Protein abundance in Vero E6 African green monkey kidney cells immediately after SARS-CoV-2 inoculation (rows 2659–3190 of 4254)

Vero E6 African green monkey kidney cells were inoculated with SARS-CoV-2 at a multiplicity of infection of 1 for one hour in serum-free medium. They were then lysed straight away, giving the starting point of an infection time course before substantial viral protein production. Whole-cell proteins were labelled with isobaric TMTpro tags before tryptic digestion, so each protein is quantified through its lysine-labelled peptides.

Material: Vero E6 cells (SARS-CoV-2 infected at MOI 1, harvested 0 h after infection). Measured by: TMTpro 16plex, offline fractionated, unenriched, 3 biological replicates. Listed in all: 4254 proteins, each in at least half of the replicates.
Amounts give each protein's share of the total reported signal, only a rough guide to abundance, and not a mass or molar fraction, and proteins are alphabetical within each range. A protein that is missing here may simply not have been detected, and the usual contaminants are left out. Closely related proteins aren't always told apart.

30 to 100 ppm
• Nudix hydrolase domain-containing protein (A0A0D9QUP3)
• DNA primase (A0A0D9QY97)
• DnaJ homolog subfamily A member 2 (A0A0D9QZR7)
• BolA-like protein 2 (A0A0D9R1K8)
• Collagen alpha-1(VI) chain (A0A0D9R4H5)
• Large ribosomal subunit protein mL49 (A0A0D9R5P2)
• Ig-like domain-containing protein (A0A0D9R7W0)
• Ig-like domain-containing protein (A0A0D9R800)
• Aldo_ket_red domain-containing protein (A0A0D9RA19)
• DnaJ homolog subfamily A member 1 (A0A0D9RBZ5)
• glutathione transferase (A0A0D9REZ6)
• Cytochrome c oxidase subunit 7A2-like, mitochondrial (A0A0D9RJK8)
• High mobility group protein B3 (A0A0D9RKW2)
• C3H1-type domain-containing protein (A0A0D9RPI5)
• Phosducin domain-containing protein (A0A0D9RX77)
• K Homology domain-containing protein (A0A0D9RXB8)
• CID domain-containing protein (A0A0D9RZR2)
• S-adenosyl-L-methionine-dependent tRNA 4-demethylwyosine synthase TYW1 (A0A0D9S0A1)
• M-phase phosphoprotein 6 (A0A0D9S1A2)
• Zinc finger Ran-binding domain-containing protein 2 (A0A0D9S700)
• TAR DNA-binding protein 43 (A0A0D9S8N2)
• SET nuclear proto-oncogene (A0A0D9S920)
• Ribosomal_L23eN domain-containing protein (A0A0D9SAG1)
• Rab5 GDP/GTP exchange factor (A0A0D9SB60)
• Ribosomal protein L32 (A0A0D9SC51)
• Ubiquitin-like domain-containing protein (A0A0D9SCZ5)
• Ring finger protein 113B (A0A0D9SDN7)
• Abhydrolase_2 domain-containing protein (A0A0D9SDU6)
• WD40 repeat-containing protein SMU1 (A0A0D9SE10)
• Abhydrolase domain containing 17B (ABHD17B)
• Activator of basal transcription 1 (ABT1)
• LMWPc domain-containing protein (ACP1)
• Acyl-CoA synthetase family member 3 (ACSF3)
• Actin related protein 1A (ACTR1A)
• AarF domain containing kinase 1 (ADCK1)
• AF4/FMR2 family member 4 (AFF4)
• Angiogenic factor with G patch and FHA domains 1 (AGGF1)
• Acylglycerol kinase (AGK)
• Agrin (AGRN)
• GTP:AMP phosphotransferase AK3, mitochondrial (AK3)
• Non-specific serine/threonine protein kinase (AKT2)
• Activated leukocyte cell adhesion molecule (ALCAM)
• Aldedh domain-containing protein (ALDH2)
• Aly/REF export factor (ALYREF)
• Anaphase promoting complex subunit 1 (ANAPC1)
• Anaphase promoting complex subunit 2 (ANAPC2)
• Anaphase promoting complex subunit 5 (ANAPC5)
• Anthrax toxin receptor (ANTXR2)
• Annexin (ANXA7)
• Alpha_adaptinC2 domain-containing protein (AP2A1)
• AP-3 complex subunit mu-1 (AP3M1)
• AP complex subunit sigma (AP3S1)
• Adaptor related protein complex 5 subunit zeta 1 (AP5Z1)
• Amyloid beta precursor protein binding family A member 3 (APBA3)
• Acylaminoacyl-peptide hydrolase (APEH)
• ADP ribosylation factor GTPase activating protein 1 (ARFGAP1)
• Rho GTPase activating protein 10 (ARHGAP10)
• Rho GTPase activating protein 12 (ARHGAP12)
• Rho GTPase activating protein 6 (ARHGAP6)
• Rho guanine nucleotide exchange factor 7 (ARHGEF7)
• RBR-type E3 ubiquitin transferase (ARIH2)
• ADP ribosylation factor like GTPase 6 interacting protein 4 (ARL6IP4)
• Armadillo like helical domain containing 3 (ARMH3)
• Calcium-transporting ATPase (ATP2C1)
• ATP synthase membrane subunit DAPIT (ATP5MD)
• ATP synthase membrane subunit 6.8PL (ATP5MPL)
• V-type proton ATPase subunit G (ATP6V1G1)
• V-type proton ATPase subunit H (ATP6V1H)
• ATPase copper transporting alpha (ATP7A)
• Beta 3-glucosyltransferase (B3GLCT)
• BRCA1 associated RING domain 1 (BARD1)
• Branched-chain-amino-acid aminotransferase (BCAT2)
• BCL9 like (BCL9L)
• Bet1 golgi vesicular membrane trafficking protein like (BET1L)
• Metalloendopeptidase (BMP1)
• Bromodomain containing 7 (BRD7)
• BUB1 mitotic checkpoint serine/threonine kinase (BUB1)
• Chromosome 16 open reading frame 91 (C16orf91)
• Chromosome 18 open reading frame 25 (C18orf25)
• C2CD2 like (C2CD2L)
• Chromosome 4 open reading frame 33 (C4orf33)
• Calcium signal-modulating cyclophilin ligand (CAMLG)
• Calmodulin regulated spectrin associated protein 1 (CAMSAP1)
• Coactivator associated arginine methyltransferase 1 (CARM1)
• Core-binding factor subunit beta (CBFB)
• Carbonyl reductase 1 (CBR1)
• Coiled-coil domain containing 115 (CCDC115)
• Coiled-coil domain containing 12 (CCDC12)
• Cyclin A2 (CCNA2)
• Cyclin E1 (CCNE1)
• CD58 molecule (CD58)
• Cell division cycle 34 (CDC34)
• CDC42 effector protein 1 (CDC42EP1)
• Cell division control protein (CDC6)
• Cell division cycle associated 5 (CDCA5)
• Cell division cycle associated 7 like (CDCA7L)
• Cyclin dependent kinase 17 (CDK17)
• Centrin 2 (CETN2)
• Cilia and flagella associated protein 298 (CFAP298)
• Chromatin assembly factor 1 subunit A (CHAF1A)
• Chromatin assembly factor 1 subunit B (CHAF1B)
• Chromodomain helicase DNA binding protein 2 (CHD2)
• Rab proteins geranylgeranyltransferase component A (CHM)
• Cysteine and histidine rich domain containing 1 (CHORDC1)
• Component of inhibitor of nuclear factor kappa B kinase complex (CHUK)
• Chloride channel protein (CLCN7)
• Claudin (CLDN1)
• C-type lectin domain containing 16A (CLEC16A)
• Chloride intracellular channel protein (CLIC1)
• CAP-Gly domain containing linker protein family member 4 (CLIP4)
• CLPTM1 regulator of GABA type A receptor forward trafficking (CLPTM1)
• Cytidine monophosphate N-acetylneuraminic acid synthetase (CMAS)
• Cap methyltransferase 1 (CMTR1)
• Cyclin and CBS domain divalent metal cation transport mediator 3 (CNNM3)
• CCR4-NOT transcription complex subunit 10 (CNOT10)
• Component of oligomeric golgi complex 4 (COG4)
• Cellular retinoic acid binding protein 2 (CRABP2)
• Cysteine rich with EGF like domains 2 (CRELD2)
• CRK proto-oncogene, adaptor protein (CRK)
• CRK like proto-oncogene, adaptor protein (CRKL)
• Collapsin response mediator protein 1 (CRMP1)
• Casein kinase 1 gamma 3 (CSNK1G3)
• Chondroitin sulfate proteoglycan 4 (CSPG4)
• Cleavage stimulation factor subunit 2 (CSTF2)
• RNA polymerase II subunit A C-terminal domain phosphatase (CTDP1)
• Cathepsin D (CTSD)
• Cathepsin L (CTSL)
• Cytoplasmic tRNA 2-thiolation protein 2 (CTU2)
• Cullin 1 (CUL1)
• Cullin 2 (CUL2)
• Chromosome X open reading frame 38 (CXorf38)
• NADH-cytochrome b5 reductase (CYB5R1)
• Cytoplasmic FMR1-interacting protein (CYFIP2)
• Cytohesin 1 (CYTH1)
• Diacylglycerol lipase beta (DAGLB)
• Death associated protein 3 (DAP3)
• DAZ associated protein 1 (DAZAP1)
• Dephospho-CoA kinase domain containing (DCAKD)
• Doublecortin domain containing 2 (DCDC2)
• Dynactin subunit 5 (DCTN5)
• DEAD-box helicase 59 (DDX59)
• Dihydrodiol dehydrogenase (DHDH)
• Dihydrofolate reductase (DHFR)
• DEAH-box helicase 33 (DHX33)
• DExH-box helicase 34 (DHX34)
• DEAH-box helicase 35 (DHX35)
• DEAH-box helicase 40 (DHX40)
• DExH-box helicase 57 (DHX57)
• DEAH-box helicase 8 (DHX8)
• Diablo IAP-binding mitochondrial protein (DIABLO)
• DNA methyltransferase 1 associated protein 1 (DMAP1)
• DM1 locus, WD repeat containing (DMWD)
• DnaJ heat shock protein family (Hsp40) member B4 (DNAJB4)
• Dynamin 1 (DNM1)
• Dedicator of cytokinesis 5 (DOCK5)
• DOP1 leucine zipper like protein B (DOP1B)
• 2-(3-amino-3-carboxypropyl)histidine synthase subunit 2 (DPH2)
• Deoxythymidylate kinase (DTYMK)
• Dihydrouridine synthase 2 (DUS2)
• Dual specificity phosphatase 11 (DUSP11)
• Deoxyuridine triphosphatase (DUT)
• Dual specificity tyrosine phosphorylation regulated kinase 1A (DYRK1A)
• alpha-1,2-Mannosidase (EDEM3)
• EFR3 homolog A (EFR3A)
• EI24 autophagy associated transmembrane protein (EI24)
• Elongation factor for RNA polymerase II (ELL)
• Elongation of very long chain fatty acids protein 5 (ELOVL5)
• ER membrane protein complex subunit 2 (EMC2)
• ER membrane protein complex subunit 3 (EMC3)
• ER membrane protein complex subunit 8 (EMC8)
• Endosome associated trafficking regulator 1 (ENTR1)
• E1A binding protein p400 (EP400)
• Erbb2 interacting protein (ERBIN)
• ERCC excision repair 4, endonuclease catalytic subunit (ERCC4)
• ERCC excision repair 6 like, spindle assembly checkpoint helicase (ERCC6L)
• Electron transfer flavoprotein-ubiquinone oxidoreductase (ETFDH)
• ETS variant 6 (ETV6)
• Exosome component 5 (EXOSC5)
• Eyes absent homolog (EYA3)
• Fas apoptotic inhibitory molecule (FAIM)
• Family with sequence similarity 114 member A2 (FAM114A2)
• Family with sequence similarity 162 member A (FAM162A)
• Family with sequence similarity 204 member A (FAM204A)
• Family with sequence similarity 3 member A (FAM3A)
• Family with sequence similarity 49 member B (FAM49B)
• FA complementation group D2 (FANCD2)
• FAST kinase domains 2 (FASTKD2)
• Fas binding factor 1 (FBF1)
• F-box protein 3 (FBXO3)
• FCH domain only 2 (FCHO2)
• Ferredoxin 1 (FDX1)
• Fasciculation and elongation protein zeta 2 (FEZ2)
• Peptidylprolyl isomerase (FKBP8)
• Peptidylprolyl isomerase (FKBP9)
• Fructosamine 3 kinase (FN3K)
• Fructosamine 3 kinase related protein (FN3KRP)
• Formin binding protein 1 (FNBP1)
• Fibronectin type III domain containing 3A (FNDC3A)
• FERM domain containing 4A (FRMD4A)
• FUN14 domain containing 2 (FUNDC2)
• Glucosidase alpha, acid (GAA)
• Galactokinase 1 (GALK1)
• Guanidinoacetate N-methyltransferase (GAMT)
• Guided entry of tail-anchored proteins factor 4 (GET4)
• GLE1 RNA export mediator (GLE1)
• Golgi glycoprotein 1 (GLG1)
• Glutamine synthetase (GLUL)
• Geminin DNA replication inhibitor (GMNN)
• GDP-mannose pyrophosphorylase A (GMPPA)
• Glucosamine-6-phosphate isomerase (GNPDA1)
• Golgi transport 1B (GOLT1B)
• Glycerol-3-phosphate acyltransferase 3 (GPAT3)
• Glypican 1 (GPC1)
• G-patch domain and KOW motifs (GPKOW)
• G protein-coupled receptor associated sorting protein 2 (GPRASP2)
• G protein-coupled receptor kinase (GRK2)
• Gse1 coiled-coil protein (GSE1)
• Glutathione S-transferase kappa (GSTK1)
• General transcription factor IIA subunit 1 (GTF2A1)
• G2 and S-phase expressed 1 (GTSE1)
• Histone H2A (H2AFV)
• Hepatitis A virus cellular receptor 1 (HAVCR1)
• HDGF like 3 (HDGFL3)
• HEAT repeat containing 3 (HEATR3)
• 3-hydroxyisobutyryl-CoA hydrolase, mitochondrial (HIBCH)
• Heterogeneous nuclear ribonucleoprotein A0 (HNRNPA0)
• Hook microtubule tethering protein 1 (HOOK1)
• Hippocalcin like 1 (HPCAL1)
• Hermansky-Pudlak syndrome 5 protein homolog (HPS5)
• Hermansky-Pudlak syndrome 6 protein homolog (HPS6)
• Hydroxysteroid 17-beta dehydrogenase 2 (HSD17B2)
• Tyrosine-protein kinase receptor (IGF1R)
• Integrator complex subunit 8 (INTS8)
• Iron responsive element binding protein 2 (IREB2)
• Interferon regulatory factor 2 binding protein like (IRF2BPL)
• Interferon regulatory factor 9 (IRF9)
• Iron-sulfur cluster assembly enzyme (ISCU)
• Inositol-3-phosphate synthase 1 (ISYNA1)
• Integrin subunit alpha 1 (ITGA1)
• Inositol 1,4,5-trisphosphate receptor type 3 (ITPR3)
• Katanin p60 ATPase-containing subunit A1 (KATNA1)
• Potassium channel tetramerization domain containing 5 (KCTD5)
• KIAA1143 (KIAA1143)
• Kinesin family member 1A (KIF1A)
• Kinesin family member 20B (KIF20B)
• Kinesin-like protein (KIF22)
• Kinesin family member 7 (KIF7)
• Kelch domain containing 4 (KLHDC4)
• KRAS proto-oncogene, GTPase (KRAS)
• Aminotran_1_2 domain-containing protein (KYAT1)
• Late endosomal/lysosomal adaptor, MAPK and MTOR activator 4 (LAMTOR4)
• Leukocyte receptor cluster member 8 (LENG8)
• Lin-9 DREAM MuvB core complex component (LIN9)
• Lipase maturation factor (LMF1)
• Leucine rich repeat containing 17 (LRRC17)
• Leucine-rich repeat-containing protein 57 (LRRC57)
• Macoilin 1 (MACO1)
• MAF bZIP transcription factor F (MAFF)
• Magnesium transporter 1 (MAGT1)
• alpha-1,2-Mannosidase (MAN1B1)
• Mannosidase alpha class 2C member 1 (MAN2C1)
• Mannosidase beta (MANBA)
• Mitogen-activated protein kinase (MAPK12)
• Microtubule associated serine/threonine kinase like (MASTL)
• Minichromosome maintenance 10 replication initiation factor (MCM10)
• MYST/Esa1 associated factor 6 (MEAF6)
• Mediator of RNA polymerase II transcription subunit 19 (MED19)
• Mediator of RNA polymerase II transcription subunit 20 (MED20)
• Mediator complex subunit 30 (MED30)
• Microsomal glutathione S-transferase 3 (MGST3)
• MID1 interacting protein 1 (MID1IP1)
• Macrophage migration inhibitory factor (MIF)
• Makorin ring finger protein 2 (MKRN2)
• Myeloid leukemia factor 1 (MLF1)
• MutL homolog 1 (MLH1)
• Mixed lineage kinase domain like pseudokinase (MLKL)
• Corrinoid adenosyltransferase (MMAB)
• Methylmalonyl-CoA mutase (MMUT)
• M-phase phosphoprotein 8 (MPHOSPH8)
• Mitochondrial rRNA methyltransferase 2 (MRM2)
• Mitochondrial ribosomal protein L42 (MRPL42)
• Mitochondrial ribosomal protein L46 (MRPL46)
• Mitochondrial ribosomal protein S15 (MRPS15)
• Mitochondrial ribosomal protein S34 (MRPS34)
• Myb/SANT DNA binding domain containing 2 (MSANTD2)
• Musashi RNA binding protein 1 (MSI1)
• MTCL family member 3 (MTCL3)
• Myotubularin related protein 1 (MTMR1)
• Myotubularin related protein 10 (MTMR10)
• Myotubularin related protein 2 (MTMR2)
• Mitochondrial poly(A) polymerase (MTPAP)
• Myc proto-oncogene protein (MYC)
• NEDD4 binding protein 1 (N4BP1)
• Nicotinamide phosphoribosyltransferase (NAMPT)
• Condensin complex subunit 2 (NCAPH)
• Nuclear receptor corepressor 1 (NCOR1)
• NECAP endocytosis associated 2 (NECAP2)
• NIMA related kinase 1 (NEK1)
• Neurofibromin 2 (NF2)
• Nuclear factor of activated T cells 2 interacting protein (NFATC2IP)
• Nuclear factor kappa B subunit 1 (NFKB1)
• Aminotran_5 domain-containing protein (NFS1)
• NHS like 3 (NHSL3)
• Nipped-B protein (NIPBL)
• NFKB inhibitor interacting Ras like 2 (NKIRAS2)
• NLR family member X1 (NLRX1)
• Nucleoside diphosphate kinase (NME3)
• Glycylpeptide N-tetradecanoyltransferase (NMT2)
• Nucleolar complex associated 4 homolog (NOC4L)
• NPC intracellular cholesterol transporter 1 (NPC1)
• Nephronectin (NPNT)
• NPR3 like, GATOR1 complex subunit (NPRL3)
• N-ribosyldihydronicotinamide:quinone reductase 2 (NQO2)
• Neuropilin (NRP1)
• Nuclear receptor binding SET domain protein 2 (NSD2)
• NSE2 (MMS21) homolog, SMC5-SMC6 complex SUMO ligase (NSMCE2)
• 5-nucleotidase (NT5C3B)
• 5-nucleotidase ecto (NT5E)
• Cytosolic Fe-S cluster assembly factor NUBP2 (NUBP2)
• Nucleoporin 88 (NUP88)
• 2-oxoglutarate and iron dependent oxygenase domain containing 2 (OGFOD2)
• Oxysterol-binding protein (OSBPL10)
• Poly(A) polymerase (PAPOLA)
• Poly(A) polymerase gamma (PAPOLG)
• Parvin alpha (PARVA)
• PBX homeobox interacting protein 1 (PBXIP1)
• Poly(rC) binding protein 1 (PCBP1)
• Phosphoenolpyruvate carboxykinase 2, mitochondrial (PCK2)
• Programmed cell death 10 (PDCD10)
• Programmed cell death 4 (PDCD4)
• Programmed cell death 5 (PDCD5)
• Pyruvate dehydrogenase E1 component subunit beta (PDHB)
• PDZ and LIM domain 1 (PDLIM1)
• PDZ and LIM domain 4 (PDLIM4)
• P53 and DNA damage regulated 1 (PDRG1)
• PDS5 cohesin associated factor B (PDS5B)
• PDZ domain containing 8 (PDZD8)
• PGAM family member 5, mitochondrial serine/threonine protein phosphatase (PGAM5)
• Phosphatase and actin regulator (PHACTR4)
• PHD finger protein 14 (PHF14)
• 5-phosphohydroxy-L-lysine phospho-lyase (PHYKPL)
• Progesterone immunomodulatory binding factor 1 (PIBF1)
• Phosphatidylinositol glycan anchor biosynthesis class S (PIGS)
• Phosphatidylinositol-4-phosphate 3-kinase catalytic subunit type 2 alpha (PIK3C2A)
• Phosphoinositide-3-kinase regulatory subunit 2 (PIK3R2)
• PIN2 (TERF1) interacting telomerase inhibitor 1 (PINX1)
• Phosphatidylinositol-5-phosphate 4-kinase type 2 beta (PIP4K2B)
• Phosphatidylinositol transfer protein beta (PITPNB)
• Polycystin 2, transient receptor potential cation channel (PKD2)
• Protein kinase N1 (PKN1)
• Pleckstrin homology domain containing A6 (PLEKHA6)
• Procollagen-lysine,2-oxoglutarate 5-dioxygenase 1 (PLOD1)
• Phospholipid phosphatase 1 (PLPP1)
• acidPPc domain-containing protein (PLPP3)
• Pleiotropic regulator 1 (PLRG1)
• Plexin A1 (PLXNA1)
• Peptidase, mitochondrial processing beta subunit (PMPCB)
• Patatin like phospholipase domain containing 6 (PNPLA6)
• Pyridoxamine 5-phosphate oxidase (PNPO)
• RNA polymerase I subunit E (POLR1E)
• Phosphopantothenoylcysteine synthetase (PPCS)
• PPFIA binding protein 1 (PPFIBP1)
• Protein phosphatase 1 regulatory inhibitor subunit 14A (PPP1R14A)
• Serine/threonine-protein phosphatase (PPP2CB)
• Serine/threonine-protein phosphatase (PPP5C)
• Peroxiredoxin 1 (PRDX1)
• Phosphatidylinositol-3,4,5-trisphosphate dependent Rac exchange factor 1 (PREX1)
• PRKR interacting protein 1 (PRKRIP1)
• Protein arginine N-methyltransferase 5 (PRMT5)
• Pre-mRNA processing factor 18 (PRPF18)
• Serine protease 23 (PRSS23)
• Peroxiredoxin like 2A (PRXL2A)
• Proteasome subunit beta (PSMB1)
• Proteasome activator subunit 1 (PSME1)
• Protein tyrosine phosphatase mitochondrial 1 (PTPMT1)
• Protein tyrosine phosphatase receptor type K (PTPRK)
• Peptidyl-tRNA hydrolase 1 homolog (PTRH1)
• Peptidyl-tRNA hydrolase 2 (PTRH2)
• Pseudouridine synthase 7 (PUS7)
• PYM homolog 1, exon junction complex associated factor (PYM1)
• RAB3B, member RAS oncogene family (RAB3B)
• RAB3A interacting protein (RAB3IP)
• RAB8B, member RAS oncogene family (RAB8B)
• RAB GTPase activating protein 1 (RABGAP1)
• Rab geranylgeranyltransferase subunit alpha (RABGGTA)
• Receptor for activated C kinase 1 (RACK1)
• RAN binding protein 9 (RANBP9)
• RAS protein activator like 2 (RASAL2)
• RNA binding motif protein 12B (RBM12B)
• RNA binding motif protein 19 (RBM19)
• RNA binding motif protein 26 (RBM26)
• RNA binding motif protein 33 (RBM33)
• RNA binding motif protein 42 (RBM42)
• E3 ubiquitin-protein ligase RBX1 (RBX1)
• RecQ like helicase 4 (RECQL4)
• RAB11 binding and LisH domain, coiled-coil and HEAT repeat containing (RELCH)
• Protein RER1 (RER1)
• Ral guanine nucleotide dissociation stimulator like 2 (RGL2)
• Ras homolog family member C (RHOC)
• Mitochondrial Rho GTPase (RHOT2)
• Rab interacting lysosomal protein like 1 (RILPL1)
• Ribose 5-phosphate isomerase A (RPIA)
• RNA pseudouridine synthase domain containing 2 (RPUSD2)
• RNA pseudouridine synthase D4 (RPUSD4)
• Round spermatid basic protein 1 like (RSBN1L)
• Serum amyloid A like 1 (SAAL1)
• SAP domain containing ribonucleoprotein (SARNP)
• SET binding factor 1 (SBF1)
• Secretory carrier-associated membrane protein (SCAMP1)
• Scavenger receptor class F member 2 (SCARF2)
• Selenocysteine lyase (SCLY)
• Sterol carrier protein 2 (SCP2)
• Syndecan (SDC4)
• SDE2 telomere maintenance homolog (SDE2)
• SEC13 homolog, nuclear pore and COPII coat complex component (SEC13)
• SEC24 homolog C, COPII coat complex component (SEC24C)
• ULP_PROTEASE domain-containing protein (SENP3)
• Septin 6 (SEPTIN6)
• Serpin family I member 1 (SERPINI1)
• Sestrin 2 (SESN2)
• Sphingosine-1-phosphate lyase 1 (SGPL1)
• SH3 domain-binding glutamic acid-rich-like protein (SH3BGRL3)
• Shroom family member 2 (SHROOM2)
• Sialic acid acetylesterase (SIAE)
• SIL1 nucleotide exchange factor (SIL1)
• SIN3 transcription regulator family member A (SIN3A)
• Signal induced proliferation associated 1 like 1 (SIPA1L1)
• SKA2 domain-containing protein (SKA2)
• S-phase kinase associated protein 1 (SKP1)
• SLAIN motif family member 2 (SLAIN2)
• Solute carrier family 25 member 20 (SLC25A20)
• Solute carrier family 25 member 22 (SLC25A22)
• Solute carrier family 2 member 1 (SLC2A1)
• Solute carrier family 35 member B2 (SLC35B2)
• Solute carrier family 38 member 10 (SLC38A10)
• Solute carrier family 3 member 2 (SLC3A2)
• Solute carrier family 7 member 5 (SLC7A5)
• Solute carrier family 8 member A1 (SLC8A1)
• Mothers against decapentaplegic homolog (SMAD4)
• SWI/SNF related, matrix associated, actin dependent regulator of chromatin, subfamily a like 1 (SMARCAL1)
• SWI/SNF related, matrix associated, actin dependent regulator of chromatin, subfamily e, member 1 (SMARCE1)
• SMG8 nonsense mediated mRNA decay factor (SMG8)
• Synaptosome associated protein 29 (SNAP29)
• Small nuclear ribonucleoprotein Sm D3 (SNRPD3)
• Spastin (SPAST)
• Sperm antigen with calponin homology and coiled-coil domains 1 (SPECC1)
• SREK1 interacting protein 1 (SREK1IP1)
• SLIT-ROBO Rho GTPase activating protein 1 (SRGAP1)
• Signal recognition particle subunit SRP72 (SRP72)
• StAR related lipid transfer domain containing 13 (STARD13)
• Signal transducer and activator of transcription (STAT2)
• Staufen double-stranded RNA binding protein 2 (STAU2)
• Serine/threonine kinase 3 (STK3)
• Stomatin (STOM)
• Striatin interacting protein 1 (STRIP1)
• Syntaxin 10 (STX10)
• Syntaxin binding protein 3 (STXBP3)
• Small ubiquitin-related modifier (SUMO2)
• SURF1-like protein (SURF1)
• Sushi domain containing 5 (SUSD5)
• Synapse associated protein 1 (SYAP1)
• Synapse defective Rho GTPase homolog 1 (SYDE1)
• Synaptotagmin 10 (SYT10)
• Transforming acidic coiled-coil containing protein 2 (TACC2)
• Translational activator of cytochrome c oxidase I (TACO1)
• TATA-box binding protein associated factor 15 (TAF15)
• TATA-box binding protein associated factor 6 like (TAF6L)
• TBC1 domain family member 2 (TBC1D2)
• TBC1 domain family member 25 (TBC1D25)
• TBC1 domain family member 8B (TBC1D8B)
• TANK binding kinase 1 (TBK1)
• Transcription factor 4 (TCF4)
• T-complex 11 like 1 (TCP11L1)
• Teneurin transmembrane protein 3 (TENM3)
• Testis expressed 10 (TEX10)
• Transcription factor binding to IGHM enhancer 3 (TFE3)
• Tuftelin-interacting protein 11 (TFIP11)
• TIA1 cytotoxic granule associated RNA binding protein (TIA1)
• Mitochondrial import inner membrane translocase subunit TIM23 (TIMM23)
• Transmembrane p24 trafficking protein 1 (TMED1)
• Transmembrane protein 102 (TMEM102)
• Transmembrane protein 205 (TMEM205)
• Transmembrane protein 209 (TMEM209)
• Cell cycle control protein (TMEM30A)
• Transmembrane O-mannosyltransferase targeting cadherins 3 (TMTC3)
• DNA topoisomerase (TOP3A)
• TP53RK binding protein (TPRKB)
• Trafficking protein particle complex subunit 10 (TRAPPC10)
• Trafficking protein particle complex 11 (TRAPPC11)
• Trafficking protein particle complex 13 (TRAPPC13)
• Tripartite motif containing 25 (TRIM25)
• Tripartite motif containing 3 (TRIM3)
• Tripartite motif containing 32 (TRIM32)
• TruB pseudouridine synthase family member 1 (TRUB1)
• TSC complex subunit 2 (TSC2)
• Tissue specific transplantation antigen P35B (TSTA3)
• Tetratricopeptide repeat domain 27 (TTC27)
• Tetratricopeptide repeat domain 28 (TTC28)
• Tetratricopeptide repeat domain 38 (TTC38)
• Tetratricopeptide repeat domain 7A (TTC7A)
• Tubulin tyrosine ligase like 12 (TTLL12)
• Tubulin gamma complex associated protein 6 (TUBGCP6)
• Terminal uridylyl transferase 4 (TUT4)
• Terminal uridylyl transferase 7 (TUT7)
• Twinfilin actin binding protein 2 (TWF2)
• Thioredoxin like 1 (TXNL1)
• Thioredoxin like 4A (TXNL4A)
• Ubiquitin conjugating enzyme E2 J2 (UBE2J2)
• Ubiquitin conjugating enzyme E2 O (UBE2O)
• Ubiquitin protein ligase E3C (UBE3C)
• Ubiquitin like domain containing CTD phosphatase 1 (UBLCP1)
• UDP-glucose glycoprotein glucosyltransferase 2 (UGGT2)
• Ubiquitin interaction motif containing 1 (UIMC1)
• Unc-93 homolog B1, TLR signaling regulator (UNC93B1)
• Upregulator of cell proliferation (URGCP)
• Ubiquitin specific peptidase 48 (USP48)
• VPS18 core subunit of CORVET and HOPS complexes (VPS18)
• VPS26 endosomal protein sorting factor C (VPS26C)
• VPS37C subunit of ESCRT-I (VPS37C)
• VPS52 subunit of GARP complex (VPS52)
• WD repeat domain 44 (WDR44)
• WD repeat domain 48 (WDR48)
• WD repeat domain 92 (WDR92)
• WD repeat domain, phosphoinositide interacting 2 (WIPI2)
• XPC complex subunit, DNA damage recognition and repair factor (XPC)
• X-ray repair cross complementing 4 (XRCC4)
• 5-3 exoribonuclease 1 (XRN1)
• Zinc finger protein like 1 (ZFPL1)
• Zinc finger protein 316 (ZNF316)
• Zinc finger protein 830 (ZNF830)
• Zinc finger and SCAN domain containing 18 (ZSCAN18)
• Zyxin (ZYX)